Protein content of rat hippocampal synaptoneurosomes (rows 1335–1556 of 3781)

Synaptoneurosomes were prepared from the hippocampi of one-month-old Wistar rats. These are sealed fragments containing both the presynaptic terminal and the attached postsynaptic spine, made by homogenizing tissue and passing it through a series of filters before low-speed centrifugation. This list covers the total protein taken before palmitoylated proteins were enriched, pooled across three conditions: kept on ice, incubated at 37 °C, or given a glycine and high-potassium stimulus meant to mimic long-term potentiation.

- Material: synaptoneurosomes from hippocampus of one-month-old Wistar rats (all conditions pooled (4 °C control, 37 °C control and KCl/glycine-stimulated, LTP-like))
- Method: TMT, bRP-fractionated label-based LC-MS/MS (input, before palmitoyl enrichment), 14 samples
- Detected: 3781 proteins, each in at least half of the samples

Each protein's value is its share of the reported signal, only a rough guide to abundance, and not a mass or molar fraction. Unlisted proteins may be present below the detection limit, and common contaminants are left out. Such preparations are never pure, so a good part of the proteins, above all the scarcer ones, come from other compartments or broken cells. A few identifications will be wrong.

gene,name,abundance (%)
Rps11,Small ribosomal subunit protein uS17,0.016
Gpc1,Glypican-1,0.016
Arhgap21,Rho GTPase-activating protein 21,0.016
Rab27b,Ras-related protein Rab-27B,0.016
Drg2,Developmentally regulated GTP binding protein 2,0.016
Eef1d,Elongation factor 1-delta,0.016
Synj2bp,Synaptojanin-2-binding protein,0.015
Atp9a,Phospholipid-transporting ATPase,0.015
Coro2b,Coronin,0.015
Ccdc88a,Coiled coil domain containing 88A,0.015
Homer3,Homer protein homolog 3,0.015
Gstm5,Glutathione S-transferase Mu 5,0.015
Dpp7,Dipeptidyl peptidase 2,0.015
Rps9,Small ribosomal subunit protein uS4,0.015
Emc2,ER membrane protein complex subunit 2,0.015
Enoph1,Enolase-phosphatase E1,0.015
Hagh,"Hydroxyacylglutathione hydrolase, mitochondrial",0.015
Blvrb,,0.015
Mras,Ras-related protein M-Ras,0.015
Tmpo,"Lamina-associated polypeptide 2, isoform beta",0.015
Nampt,Nicotinamide phosphoribosyltransferase,0.015
Erp44,,0.015
Fam162a,Protein FAM162A,0.015
Prkar1a,cAMP-dependent protein kinase type I-alpha regulatory subunit,0.015
Syt2,Synaptotagmin-2,0.015
Lingo1,,0.015
Ugt8,2-hydroxyacylsphingosine 1-beta-galactosyltransferase,0.015
Rps5,Small ribosomal subunit protein uS7,0.015
Psmb1,Proteasome subunit beta type-1,0.015
Cntn2,Contactin-2,0.015
Tbca,Tubulin-specific chaperone A,0.015
Yars1,"Tyrosine--tRNA ligase, cytoplasmic",0.015
Vps52,Vacuolar protein sorting-associated protein 52 homolog,0.015
Ykt6,Synaptobrevin homolog YKT6,0.015
Htt,Huntingtin,0.015
Ahsa1,Activator of 90 kDa heat shock protein ATPase homolog 1,0.015
Raly,"RCG37353, isoform CRA_b",0.015
Mrpl12,Large ribosomal subunit protein bL12m,0.015
Exoc8,Exocyst complex component 8,0.015
Picalm,Phosphatidylinositol-binding clathrin assembly protein,0.015
Septin4,Septin-4,0.015
Src,Proto-oncogene tyrosine-protein kinase Src,0.015
Ralb,Ras-related protein Ral-B,0.015
Rasgrf1,Ras-specific guanine nucleotide-releasing factor 1,0.015
Cops6,COP9 signalosome complex subunit 6,0.015
Hexb,Beta-hexosaminidase subunit beta,0.015
Nav1,Neuron navigator 1,0.015
Ppp1r21,Protein phosphatase 1 regulatory subunit 21,0.015
Rps2,Small ribosomal subunit protein uS5,0.015
Ncs1,Neuronal calcium sensor 1,0.015
Slc4a7,Sodium bicarbonate cotransporter 3,0.015
Syt3,Synaptotagmin-3,0.015
Ide,Insulin-degrading enzyme,0.015
Fxr1,RNA-binding protein FXR1,0.015
Nedd4,E3 ubiquitin-protein ligase NEDD4,0.015
Btbd17,BTB domain containing 17,0.015
Glg1,Golgi apparatus protein 1,0.015
Dpy19l1,Protein C-mannosyl-transferase DPY19L1,0.015
Dynll1,"Dynein light chain 1, cytoplasmic",0.015
Slc25a46,Mitochondrial outer membrane protein SLC25A46,0.015
Cst3,Cystatin-C,0.015
Pcbp2,Poly(RC) binding protein 2,0.015
Pitpnm2,"Phosphatidylinositol transfer protein, membrane-associated 2",0.015
Fkbp2,Peptidyl-prolyl cis-trans isomerase,0.015
Camsap3,"Calmodulin regulated spectrin-associated protein family, member 3",0.015
Hadh,"Hydroxyacyl-coenzyme A dehydrogenase, mitochondrial",0.015
Pgls,6-phosphogluconolactonase,0.015
Ttyh3,Protein tweety homolog,0.015
Dhodh,"Dihydroorotate dehydrogenase (quinone), mitochondrial",0.015
Csde1,Cold shock domain-containing protein E1,0.015
Guk1,Guanylate kinase,0.015
Syngr1,Synaptogyrin-1,0.015
Wasl,Actin nucleation-promoting factor WASL,0.015
Prmt5,Protein arginine N-methyltransferase 5,0.015
Mark1,Serine/threonine-protein kinase MARK1,0.015
Ndrg3,Protein NDRG3,0.015
Rpl28,Large ribosomal subunit protein eL28,0.015
Pfdn2,Prefoldin subunit 2,0.015
Mlec,Malectin,0.015
Csnk1d,Casein kinase I isoform delta,0.015
Hnrnpa0,Heterogeneous nuclear ribonucleoprotein A0,0.015
Iah1,Isoamyl acetate-hydrolyzing esterase 1 homolog,0.015
Pdpk1,3-phosphoinositide-dependent protein kinase 1,0.015
Copb2,Coatomer subunit beta',0.015
Dnajc3,DnaJ homolog subfamily C member 3,0.015
Mri1,Methylthioribose-1-phosphate isomerase,0.015
Snx4,Sorting nexin 4,0.015
Carmil2,Capping protein regulator and myosin 1 linker 2,0.014
Acsf2,"Medium-chain acyl-CoA ligase ACSF2, mitochondrial",0.014
Taok1,Serine/threonine-protein kinase TAO1,0.014
Cetn2,Centrin 2,0.014
Ephb2,Receptor protein-tyrosine kinase,0.014
Prmt8,Protein arginine methyltransferase 8,0.014
Fdps,Farnesyl pyrophosphate synthase,0.014
Lrrc4b,Leucine-rich repeat-containing protein 4B,0.014
Psmd8,26S proteasome non-ATPase regulatory subunit 8,0.014
Elob,Elongin-B,0.014
Kiaa1671,KIAA1671 homolog,0.014
Dnajb11,DnaJ homolog subfamily B member 11,0.014
Ak2,"Adenylate kinase 2, mitochondrial",0.014
Dip2c,Disco-interacting protein 2 homolog C,0.014
Slc6a7,Sodium-dependent proline transporter,0.014
Tfg,"RCG52996, isoform CRA_a",0.014
Sugp2,SURP and G patch domain containing 2,0.014
Sort1,Sortilin,0.014
Pabpc4,Polyadenylate-binding protein,0.014
Stk24,Serine/threonine-protein kinase 24,0.014
Sorcs2,Sortilin-related VPS10 domain containing receptor 2,0.014
Rps6,Small ribosomal subunit protein eS6,0.014
Rpl27a,Large ribosomal subunit protein uL15,0.014
Ptpre,Receptor-type tyrosine-protein phosphatase epsilon,0.014
Hprt1,Hypoxanthine-guanine phosphoribosyltransferase,0.014
Fam49a,,0.014
Pdcd10,Programmed cell death protein 10,0.014
Psmc4,26S proteasome regulatory subunit 6B,0.014
Pafah1b3,Platelet-activating factor acetylhydrolase IB subunit alpha1,0.014
Elavl3,ELAV-like protein,0.014
Ncald,Neurocalcin-delta,0.014
Sri,LOC683667 protein,0.014
Mblac2,Acyl-coenzyme A thioesterase MBLAC2,0.014
Llgl1,Lethal(2) giant larvae protein homolog 1,0.014
Cyb5a,Cytochrome b5,0.014
Cpt1a,"Carnitine O-palmitoyltransferase 1, liver isoform",0.014
Sar1a,small monomeric GTPase,0.014
Cds2,Phosphatidate cytidylyltransferase 2,0.014
Grin2b,"Glutamate receptor ionotropic, NMDA 2B",0.014
Rab5b,small monomeric GTPase,0.014
Erh,Enhancer of rudimentary homolog,0.014
Sec24c,"SEC24 homolog C, COPII coat complex component",0.014
Shroom2,Shroom family member 2,0.014
Gart,Trifunctional purine biosynthetic protein adenosine-3,0.014
Pecr,Peroxisomal trans-2-enoyl-CoA reductase,0.014
Hibch,"3-hydroxyisobutyryl-CoA hydrolase, mitochondrial",0.014
Blvra,Biliverdin reductase A,0.014
Eif5,Eukaryotic translation initiation factor 5,0.014
Psmb3,Proteasome subunit beta type-3,0.014
Ech1,"Delta(3,5)-Delta(2,4)-dienoyl-CoA isomerase, mitochondrial",0.014
Rbp1,Retinol-binding protein 1,0.014
Plaa,Phospholipase A-2-activating protein,0.014
Itgb8,Integrin beta,0.014
Chmp4b,Charged multivesicular body protein 4B,0.014
Tjp2,Tight junction protein 2,0.014
Hspa2,Heat shock-related 70 kDa protein 2,0.014
Asap1,"Arf-GAP with SH3 domain, ANK repeat and PH domain-containing protein 1",0.014
Eci2,Enoyl-CoA delta isomerase 2,0.014
Slc44a2,Choline transporter-like protein 2,0.014
Gstz1,Maleylacetoacetate isomerase,0.014
Dgkb,Diacylglycerol kinase beta,0.014
Rpl27,Large ribosomal subunit protein eL27,0.014
Kcnma1,Calcium-activated potassium channel subunit alpha-1,0.014
Psip1,PC4 and SFRS1-interacting protein,0.014
Bckdha,"2-oxoisovalerate dehydrogenase subunit alpha, mitochondrial",0.014
Usp7,Ubiquitin carboxyl-terminal hydrolase 7,0.014
Actbl2,"Actin, beta-like 2",0.014
Map7d1,MAP7 domain containing 1,0.014
Lamp1,Lysosome-associated membrane glycoprotein 1,0.014
Cpne9,Copine-9,0.014
Tanc2,Protein TANC2,0.014
Ndufaf4,NADH dehydrogenase [ubiquinone] 1 alpha subcomplex assembly factor 4,0.014
Slc25a1,"Tricarboxylate transport protein, mitochondrial",0.014
Denr,Density-regulated protein,0.013
Fdxr,"NADPH:adrenodoxin oxidoreductase, mitochondrial",0.013
Sdk2,Sidekick cell adhesion molecule 2,0.013
Dnajc5,DnaJ homolog subfamily C member 5,0.013
Ccdc47,PAT complex subunit CCDC47,0.013
Sarm1,NAD(+) hydrolase SARM1,0.013
Ahnak,AHNAK nucleoprotein,0.013
Pmpca,Mitochondrial-processing peptidase subunit alpha,0.013
Pgp,Glycerol-3-phosphate phosphatase,0.013
Rab21,Ras-related protein Rab-21,0.013
Vamp7,Vesicle-associated membrane protein 7,0.013
Zc2hc1a,Zinc finger C2HC domain-containing protein 1A,0.013
Abhd16a,Phosphatidylserine lipase ABHD16A,0.013
Mtor,Serine/threonine-protein kinase mTOR,0.013
Syt12,Synaptotagmin-12,0.013
Ephx1,Epoxide hydrolase 1,0.013
Prpsap2,Phosphoribosyl pyrophosphate synthase-associated protein 2,0.013
Dnal1,Dynein axonemal light chain 1,0.013
Tomm22,Mitochondrial import receptor subunit TOM22 homolog,0.013
Hpcal1,Hippocalcin-like protein 1,0.013
Rpl19,Large ribosomal subunit protein eL19,0.013
Emc8,ER membrane protein complex subunit 8,0.013
Grk2,G protein-coupled receptor kinase,0.013
Gfm1,"Elongation factor G, mitochondrial",0.013
Csnk2b,Casein kinase II subunit beta,0.013
Pdcd6,Programmed cell death protein 6,0.013
Syn3,Synapsin-3,0.013
Fam120a,Family with sequence similarity 120 member A,0.013
Actr10,Actin-related protein 10,0.013
Aimp1,Aminoacyl tRNA synthetase complex-interacting multifunctional protein 1,0.013
LOC102554591,,0.013
Dock4,Dedicator of cytokinesis protein 4,0.013
Cpm,,0.013
Gdpd1,Lysophospholipase D GDPD1,0.013
Cbs,Cystathionine beta-synthase,0.013
Pitrm1,Pitrilysin metalloproteinase 1,0.013
Micu1,"Calcium uptake protein 1, mitochondrial",0.013
H1-1,Histone H1.1,0.013
Ppp2r4,Serine/threonine-protein phosphatase 2A activator,0.013
Rac3,Rac family small GTPase 3,0.013
Golgb1,Golgin B1,0.013
Acox1,Peroxisomal acyl-coenzyme A oxidase 1,0.013
Acot13,Acyl-CoA thioesterase 13,0.013
Fkbp8,Peptidyl-prolyl cis-trans isomerase FKBP8,0.013
Rheb,GTP-binding protein Rheb,0.013
Wbp2,WW domain-binding protein 2,0.013
Hmgb1,High mobility group protein B1,0.013
Rpl22,Large ribosomal subunit protein eL22,0.013
Arfgef1,Brefeldin A-inhibited guanine nucleotide-exchange protein 1,0.013
Rps15,Small ribosomal subunit protein uS19,0.013
Oxsm,"3-oxoacyl-[acyl-carrier-protein] synthase, mitochondrial",0.013
Apba1,Amyloid-beta A4 precursor protein-binding family A member 1,0.013
Ubxn4,UBX domain-containing protein 4,0.013
Plcl1,Inactive phospholipase C-like protein 1,0.013
Mvb12b,Multivesicular body subunit 12B,0.013
Cyb5b,Cytochrome b5 type B,0.013
Cse1l,Exportin-2,0.013
Rftn2,Raftlin family member 2,0.013
Hdac6,Protein deacetylase HDAC6,0.013
Sik3,Serine/threonine-protein kinase SIK3,0.013
Cnpy2,Canopy FGF signaling regulator 2,0.013
Scamp5,Secretory carrier-associated membrane protein 5,0.013